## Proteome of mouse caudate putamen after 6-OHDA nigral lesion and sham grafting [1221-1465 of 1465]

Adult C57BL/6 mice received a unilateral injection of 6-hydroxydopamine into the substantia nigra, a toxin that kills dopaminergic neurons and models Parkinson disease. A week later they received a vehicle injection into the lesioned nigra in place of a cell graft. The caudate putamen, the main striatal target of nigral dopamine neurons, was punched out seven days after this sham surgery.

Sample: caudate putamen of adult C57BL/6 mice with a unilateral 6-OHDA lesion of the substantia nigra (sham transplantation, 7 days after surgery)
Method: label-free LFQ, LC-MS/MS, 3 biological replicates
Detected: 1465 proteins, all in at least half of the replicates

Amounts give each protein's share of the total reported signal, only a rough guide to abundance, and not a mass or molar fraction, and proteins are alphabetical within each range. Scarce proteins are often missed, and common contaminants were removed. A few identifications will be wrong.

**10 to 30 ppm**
gene	protein
Abce1	ATP-binding cassette sub-family E member 1
Abr	Active breakpoint cluster region-related protein
Acaa1a/Acaa1b	3-ketoacyl-CoA thiolase A, peroxisomal
Acadm	Medium-chain specific acyl-CoA dehydrogenase, mitochondrial
Acan	Aggrecan core protein
Ache	Acetylcholinesterase
Aco1	Cytoplasmic aconitate hydratase
Acot9	Acyl-coenzyme A thioesterase 9, mitochondrial
Acsl3	Fatty acid CoA ligase Acsl3
Actr10	Actin-related protein 10
Adcy9	Adenylate cyclase type 9
Adgrl1	Adhesion G protein-coupled receptor L1
Adss1	Adenylosuccinate synthetase isozyme 1
Agpat1	1-acyl-sn-glycerol-3-phosphate acyltransferase alpha
Aimp2	Aminoacyl tRNA synthase complex-interacting multifunctional protein 2
Aldh3a2	Aldehyde dehydrogenase family 3 member A2
Aldh4a1	Delta-1-pyrroline-5-carboxylate dehydrogenase, mitochondrial
Alyref	THO complex subunit 4
Ampd2	AMP deaminase 2
Ank1	Ankyrin-1
Anln	Anillin
Ap1m1	AP-1 complex subunit mu-1
Api5	Apoptosis inhibitor 5
Apoa1	Apolipoprotein A-I
Apool	MICOS complex subunit Mic27
Appl1	DCC-interacting protein 13-alpha
Arfip2	Arfaptin-2
Arhgef9	Rho guanine nucleotide exchange factor 9
Atad3a	ATPase family AAA domain-containing protein 3A
Atp6v0c	V-type proton ATPase 16 kDa proteolipid subunit c
Bag6	Large proline-rich protein BAG6
Brsk2	Serine/threonine-protein kinase BRSK2
Btbd17	BTB/POZ domain-containing protein 17
Ca14	Carbonic anhydrase 14
Cacna1a	Voltage-dependent P/Q-type calcium channel subunit alpha-1A
Cacna2d2	Voltage-dependent calcium channel subunit alpha-2/delta-2
Cacnb4	Voltage-dependent L-type calcium channel subunit beta-4
Cacng8	Voltage-dependent calcium channel gamma-8 subunit
Camkk2	Calcium/calmodulin-dependent protein kinase kinase 2
Cat	Catalase
Ccar2	Cell cycle and apoptosis regulator protein 2
Ccny	Cyclin-Y
Chchd2	Coiled-coil-helix-coiled-coil-helix domain-containing protein 2
Chmp4b	Charged multivesicular body protein 4b
Chp1	Calcineurin B homologous protein 1
Clip1	CAP-Gly domain-containing linker protein 1
Clpp	ATP-dependent Clp protease proteolytic subunit, mitochondrial
Clptm1	Putative lipid scramblase CLPTM1
Clu	Clusterin
Cnbp	CCHC-type zinc finger nucleic acid binding protein
Cnksr2	Connector enhancer of kinase suppressor of ras 2
Copg1	Coatomer subunit gamma-1
Cpe	Carboxypeptidase E
Csde1	Cold shock domain-containing protein E1
Cul2	Cullin-2
Cyfip1	Cytoplasmic FMR1-interacting protein 1
Cygb	Cytoglobin
Cyld	Ubiquitin carboxyl-terminal hydrolase CYLD
Dcun1d1	DCN1-like protein 1
Ddost	Dolichyl-diphosphooligosaccharide--protein glycosyltransferase 48 kDa subunit
Denr	Density-regulated protein
Dhx15	ATP-dependent RNA helicase DHX15
Dnaja3	DnaJ homolog subfamily A member 3, mitochondrial
Drg2	Developmentally-regulated GTP-binding protein 2
Dynlt3	Dynein light chain Tctex-type 3
Eci2	Enoyl-CoA delta isomerase 2
Efr3b	Protein EFR3 homolog B
Eif2s1	Eukaryotic translation initiation factor 2 subunit 1
Eif3b	Eukaryotic translation initiation factor 3 subunit B
Eif3l	Eukaryotic translation initiation factor 3 subunit L
Eif5	Eukaryotic translation initiation factor 5
Elavl1	ELAV-like protein 1
Enoph1	Enolase-phosphatase E1
Fam98b	Protein FAM98B
Farsb	Phenylalanine--tRNA ligase beta subunit
Fech	Ferrochelatase, mitochondrial
Fkbp4	Peptidyl-prolyl cis-trans isomerase FKBP4
Fnbp1	Formin-binding protein 1
Fubp1	Far upstream element-binding protein 1
Gaa	Lysosomal alpha-glucosidase
Gabbr1	Gamma-aminobutyric acid type B receptor subunit 1
Gamt	Guanidinoacetate N-methyltransferase
Gk	Glycerol kinase
Gnai3	Guanine nucleotide-binding protein G(i) subunit alpha-3
Gng10	Guanine nucleotide-binding protein G(I)/G(S)/G(O) subunit gamma-10
Gnl1	Guanine nucleotide-binding protein-like 1
Gprin1	G protein-regulated inducer of neurite outgrowth 1
Gpx1	Glutathione peroxidase 1
Gripap1	GRIP1-associated protein 1
Grm2	Metabotropic glutamate receptor 2
Grm5	Metabotropic glutamate receptor 5
Grn	Progranulin
Gsr	Glutathione reductase, mitochondrial
Gsto1	Glutathione S-transferase omega-1
Gstz1	Maleylacetoacetate isomerase
H1-0	Histone H1.0
Hdgf	Hepatoma-derived growth factor
Hexb	Beta-hexosaminidase subunit beta
Hgs	Hepatocyte growth factor-regulated tyrosine kinase substrate
Hmgcl	Hydroxymethylglutaryl-CoA lyase, mitochondrial
Hsd17b8	(3R)-3-hydroxyacyl-CoA dehydrogenase
Hsdl1	Inactive hydroxysteroid dehydrogenase-like protein 1
Htt	Huntingtin
Huwe1	E3 ubiquitin-protein ligase HUWE1
Ipo9	Importin-9
Iqsec2	IQ motif and SEC7 domain-containing protein 2
Isoc1	Isochorismatase domain-containing protein 1
Itpka	Inositol-trisphosphate 3-kinase A
Itsn1	Intersectin-1
Jpt1	Jupiter microtubule associated homolog 1
Kars1	Lysine--tRNA ligase
Kcnj10	ATP-sensitive inward rectifier potassium channel 10
Kgd4	Alpha-ketoglutarate dehydrogenase component 4
Kpna4	Importin subunit alpha-3
Lamb2	Laminin subunit beta-2
Lamp1	Lysosome-associated membrane glycoprotein 1
Lgals1	Galectin-1
Lgi3	Leucine-rich repeat LGI family member 3
Lrrc47	Leucine-rich repeat-containing protein 47
Lrrc57	Leucine-rich repeat-containing protein 57
Lrrc59	Leucine-rich repeat-containing protein 59
Mapk8ip3	C-Jun-amino-terminal kinase-interacting protein 3
Mccc1	Methylcrotonoyl-CoA carboxylase subunit alpha, mitochondrial
Mecr	Enoyl-[acyl-carrier-protein] reductase, mitochondrial
Mgll	Monoglyceride lipase
Micu3	Calcium uptake protein 3, mitochondrial
Mink1	Misshapen-like kinase 1
Mlec	Malectin
Mlf2	Myeloid leukemia factor 2
Mobp	Myelin-associated oligodendrocyte basic protein
Mthfd1l	Monofunctional C1-tetrahydrofolate synthase, mitochondrial
Mtx1	Metaxin-1
Ndel1/Nde1	Nuclear distribution protein nudE-like 1
Necab1	N-terminal EF-hand calcium-binding protein 1
Nit1	Deaminated glutathione amidase
Nol3	Nucleolar protein 3
Nptxr	Neuronal pentraxin receptor
Nt5c	5'(3')-deoxyribonucleotidase, cytosolic type
Ntrk2	BDNF/NT-3 growth factors receptor
Ociad2	OCIA domain-containing protein 2
Opalin	Opalin
Pdk3	[Pyruvate dehydrogenase (acetyl-transferring)] kinase isozyme 3, mitochondrial
Pfdn5	Prefoldin subunit 5
Pgrmc2	Membrane-associated progesterone receptor component 2
Pip4k2c	Phosphatidylinositol 5-phosphate 4-kinase type-2 gamma
Plin3	Perilipin-3
Plpbp	Pyridoxal phosphate homeostasis protein
Por	NADPH--cytochrome P450 reductase
Ppp1r1a	Protein phosphatase 1 regulatory subunit 1A
Ppp2r5c	Serine/threonine-protein phosphatase 2A 56 kDa regulatory subunit gamma isoform
Prepl	Prolyl endopeptidase-like
Prune1	Exopolyphosphatase PRUNE1
Psmc3	26S proteasome regulatory subunit 6A
Psmc4	26S proteasome regulatory subunit 6B
Psmd6	26S proteasome non-ATPase regulatory subunit 6
Psmd8	26S proteasome non-ATPase regulatory subunit 8
Psme1	Proteasome activator complex subunit 1
Pspc1	Paraspeckle component 1
Q8C3W1	Uncharacterized protein C1orf198 homolog
Rab12	Ras-related protein Rab-12
Rab3b	Ras-related protein Rab-3B
Rab3gap2	Rab3 GTPase-activating protein non-catalytic subunit
Rabep1	Rab GTPase-binding effector protein 1
Ranbp2	E3 SUMO-protein ligase RanBP2
Rapgef4	Rap guanine nucleotide exchange factor 4
Rars1	Arginine--tRNA ligase, cytoplasmic
Rbbp4/Rbbp7	Histone-binding protein RBBP4
Relch	RAB11-binding protein RELCH
Rgs9	Regulator of G-protein signaling 9
Rmdn3	Regulator of microtubule dynamics protein 3
Rpl24	Large ribosomal subunit protein eL24
Rpl27	Large ribosomal subunit protein eL27
Rpn1	Dolichyl-diphosphooligosaccharide--protein glycosyltransferase subunit 1
Rps27/Rps27l	Small ribosomal subunit protein eS27
Sar1b	Small COPII coat GTPase SAR1B
Scai	Protein SCAI
Sec23a	Protein transport protein Sec23A
Selenbp2/Selenbp1	Selenium-binding protein 2
Serpinb6	Serpin B6
Slc25a46	Mitochondrial outer membrane protein SLC25A46
Slc30a3	Probable proton-coupled zinc antiporter SLC30A3
Slc4a10	Sodium-driven chloride bicarbonate exchanger
Slc6a7	Sodium-dependent proline transporter
Slc7a8	Large neutral amino acids transporter small subunit 2
Slc9a1	Sodium/hydrogen exchanger 1
Smap	Small acidic protein
Snrpb/Snrpn	Small nuclear ribonucleoprotein-associated protein B
Snx12	Sorting nexin-12
Snx27	Sorting nexin-27
Snx6	Sorting nexin-6
Sparcl1	SPARC-like protein 1
Sri	Sorcin
Ssb	Lupus La protein homolog
Stoml2	Stomatin-like protein 2, mitochondrial
Stxbp5l	Syntaxin-binding protein 5-like
Sult4a1	Sulfotransferase 4A1
Tbcb	Tubulin-folding cofactor B
Tigar	Fructose-2,6-bisphosphatase TIGAR
Tln1	Talin-1
Tmed9	Transmembrane emp24 domain-containing protein 9
Tmem256	Transmembrane protein 256
Tmpo	Lamina-associated polypeptide 2, isoforms beta/delta/epsilon/gamma
Tmx2	Thioredoxin-related transmembrane protein 2
Tmx3	Protein disulfide-isomerase TMX3
Tnpo2/Tnpo1	Transportin-2
Tom1	Target of Myb1 membrane trafficking protein
Tomm34	Mitochondrial import receptor subunit TOM34
Tpm4	Tropomyosin alpha-4 chain
Trio	Triple functional domain protein
Tsnax	Translin-associated protein X
Ttn	Titin
Uba5	Ubiquitin-like modifier-activating enzyme 5
Upf1	Regulator of nonsense transcripts 1
Usp46	Ubiquitin carboxyl-terminal hydrolase 46
Usp7	Ubiquitin carboxyl-terminal hydrolase 7
Vamp3	Vesicle-associated membrane protein 3
Vps45	Vacuolar protein sorting-associated protein 45
Wdr13	WD repeat-containing protein 13
Wdr47	WD repeat-containing protein 47

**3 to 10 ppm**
gene_name	name
Agpat4	1-acyl-sn-glycerol-3-phosphate acyltransferase delta
Amer2	APC membrane recruitment protein 2
Apmap	Adipocyte plasma membrane-associated protein
Astn1	Astrotactin-1
Bcs1l	Mitochondrial chaperone BCS1
Dpy30	Protein dpy-30 homolog
Eif3e	Eukaryotic translation initiation factor 3 subunit E
Eif3h	Eukaryotic translation initiation factor 3 subunit H
Ephx1	Epoxide hydrolase 1
Fnta	Protein farnesyltransferase/geranylgeranyltransferase type-1 subunit alpha
Gabrg2	Gamma-aminobutyric acid receptor subunit gamma-2
Gak	Cyclin-G-associated kinase
Gucy1a1	Guanylate cyclase soluble subunit alpha-1
Ipo4	Importin-4
Itfg1	T-cell immunomodulatory protein
Map2k2	Dual specificity mitogen-activated protein kinase kinase 2
Mars1	Methionine--tRNA ligase, cytoplasmic
Mcts1	Malignant T-cell-amplified sequence 1
Ppp6c	Serine/threonine-protein phosphatase 6 catalytic subunit
Skt	Sickle tail protein
Stxbp3	Syntaxin-binding protein 3
Syt12	Synaptotagmin-12
Tmem33	Transmembrane protein 33
Tnik	Traf2 and NCK-interacting protein kinase
Ubap2l	Ubiquitin-associated protein 2-like
Wdr48	WD repeat-containing protein 48